rplA Large ribosomal subunit protein uL1 in Escherichia coli [P0A7L0]

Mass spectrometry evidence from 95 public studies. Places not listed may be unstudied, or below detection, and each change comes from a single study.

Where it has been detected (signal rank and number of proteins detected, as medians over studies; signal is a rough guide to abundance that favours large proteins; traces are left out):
  cultured cells (Escherichia coli with Escherichia virus T7) — no. 7 of 2700 (1 study)
  cultured cells (Escherichia coli with Escherichia phage hildybeyeler) — no. 11 of 2400 (1 study)
  cultured cells (Escherichia coli with Eggerthella lenta) — no. 21 of 1300 (1 study)
  cultured cells (Escherichia coli with Piromyces finnis) — no. 26 of 1600 (1 study)
  cultured cells — no. 35 of 1600 (73 studies, middle half 21 to 55)
  biofilm — no. 42 of 2100 (2 studies, 19 to 65)
  adhered cells — no. 30 of 1000 (1 study)
  SNU-C5 cells (Homo sapiens with Escherichia coli) — no. 1800 of 9100 (1 study)

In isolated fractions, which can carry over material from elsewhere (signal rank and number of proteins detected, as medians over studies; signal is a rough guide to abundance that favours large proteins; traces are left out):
  cultured cells, 40S particles — no. 7 of 1000 (1 study)
  cultured cells, soluble fraction — no. 12 of 2100 (1 study)
  cultured cells, protein aggregates — no. 13 of 2400 (1 study)
  cultured cells, 50S ribosomal particles — no. 8 of 860 (1 study)
  cultured cells, ribosomes — no. 6 of 460 (2 studies, 4 to 8)
  cultured cells, insoluble fraction — no. 23 of 1500 (4 studies, 14 to 34)
  cultured cells, 50S ribosomal subunits — no. 15 of 560 (1 study)
  colony biofilm, outer membrane and extracellular matrix — no. 19 of 610 (1 study)
  cultured cells, membrane vesicles, gradient fraction 11 — no. 34 of 1900 (1 study)
  cultured cells, Tris-soluble fraction — no. 24 of 830 (1 study)
  cultured cells, membranes — no. 36 of 1600 (2 studies, 23 to 50)
  cultured cells, membrane vesicles, gradient fraction 10 — no. 33 of 1100 (1 study)
  cultured cells, membrane vesicles, gradient fraction 8 — no. 45 of 2000 (1 study)
  cultured cells, membrane vesicles, gradient fraction 2 — no. 28 of 760 (1 study)
  cultured cells, membrane vesicles — no. 41 of 1500 (1 study)
  cultured cells, membrane vesicles, gradient fraction 7 — no. 47 of 2000 (1 study)
  cultured cells, membrane vesicles, gradient fraction 6 — no. 58 of 2000 (1 study)
  cultured cells, membrane vesicles, gradient fraction 3 — no. 53 of 1600 (1 study)
  cultured cells, inclusion bodies — no. 49 of 1100 (1 study)
  cultured cells, 30S ribosomal particles — no. 48 of 1000 (1 study)
  cultured cells, membrane vesicles, gradient fraction 5 — no. 72 of 2000 (1 study)
  cultured cells, OOPS interphase — no. 53 of 1100 (1 study)
  cultured cells, membrane vesicles, gradient fraction 4 — no. 75 of 2000 (1 study)
  cultured cells, soluble high molecular weight fraction — no. 87 of 1800 (1 study)
  cultured cells, extracellular vesicles — no. 82 of 660 (2 studies, 26 to 140)
  cultured cells, Tris/Triton X-100-soluble fraction — no. 120 of 820 (1 study)
  cultured cells, biomineralized gold nanoparticles — no. 68 of 230 (1 study)
  culture medium (Escherichia phage lambda with Escherichia coli) — no. 220 of 1500 (1 study)
  cultured cells, cell surface — no. 170 of 700 (1 study)
  cultured cells, Tris/SDS-soluble fraction — no. 170 of 650 (1 study)

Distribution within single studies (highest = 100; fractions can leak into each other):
  fractions of cultured cells: Tris-soluble fraction 100, Tris/Triton X-100-soluble fraction 59, Tris/SDS-soluble fraction 26

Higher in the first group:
  periplasmic hGH production (DsbA signal peptide) vs empty vector, in Escherichia coli W3110 Δrha cells carrying a rhamnose-inducible expression vector, grown in LB: 1.8-fold (n=3)
  periplasmic hGH production (Hbp signal peptide) vs empty vector, in Escherichia coli W3110 Δrha cells carrying a rhamnose-inducible expression vector, grown in LB: 2.1-fold (n=3)
  periplasmic hGH production (OmpA signal peptide) vs empty vector, in Escherichia coli W3110 Δrha cells carrying a rhamnose-inducible expression vector, grown in LB: 1.6-fold (n=3)
  periplasmic hGH production (PhoA signal peptide) vs empty vector, in Escherichia coli W3110 Δrha cells carrying a rhamnose-inducible expression vector, grown in LB: 1.8-fold (n=3)
  45 min outgrowth vs stationary phase (0 min), in Escherichia coli K-12 cells growing in LB: 2.5-fold (n=2)
  90 min outgrowth vs stationary phase (0 min), in Escherichia coli K-12 cells growing in LB: 8.1-fold (n=2)
  corramycin (0.125x MIC) vs DMSO, in Escherichia coli ATCC 25922 cells grown in LB to early stationary phase: 1.7-fold (n=4)
  EPEC-0 infection (2 h) vs uninfected, in human SNU-C5 colorectal cancer cells: 7.1-fold (n=2)
  EPEC-1 infection (2 h) vs uninfected, in human SNU-C5 colorectal cancer cells: 36-fold (n=2)
  EPEC-2 infection (2 h) vs uninfected, in human SNU-C5 colorectal cancer cells: 26-fold (n=2)
  EPEC-1 TirAA infection (2 h) vs uninfected, in human SNU-C5 colorectal cancer cells: 42-fold (n=2)

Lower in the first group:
  20S particles vs 30S particles, both in rneΔMTS strain, in 20S particles from sucrose gradients of Escherichia coli K-12 cells vs 30S ribosomal particles from sucrose gradients of Escherichia coli K-12 cells: 11-fold (n=3)
  early stationary phase vs exponential phase, in OOPS interphase (protein-RNA adducts) from UV-cross-linked Escherichia coli K-12 DH5α cells grown in M9LB medium: 1.4-fold (n=3)
  K4M* strain vs K4e parental strain, in engineered formatotrophic Escherichia coli K4 strains: 1.6-fold (n=3)
  evolved K4Me2 vs K4e parental strain, in engineered formatotrophic Escherichia coli K4 strains: 1.6-fold (n=3)
  strain LY177 vs strain BW25113, both in glucose, in Escherichia coli cells grown in M9 minimal medium: 1.5-fold (n=3)

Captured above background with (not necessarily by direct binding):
  Cysto-33 probe pull-down vs DMSO control, in Escherichia coli M6 mutant cells: 2.5-fold (n=4)
  DXPS-ABP 1 adduct pull-down vs biotin control, in pull-downs from Escherichia coli MG1655 lysate with immobilized DXPS-ABP 1 adducts: 2.6-fold (n=3, technical repeats)

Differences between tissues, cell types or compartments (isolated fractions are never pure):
  Tris/SDS-soluble fraction vs Tris-soluble fraction, in Escherichia coli K-12 MG1655 cells grown in LB to early stationary phase: 3.9-fold lower (n=3)
  outer membrane vesicles vs parent whole bacteria, in Escherichia coli cultured cells: 2.8-fold higher (n=3)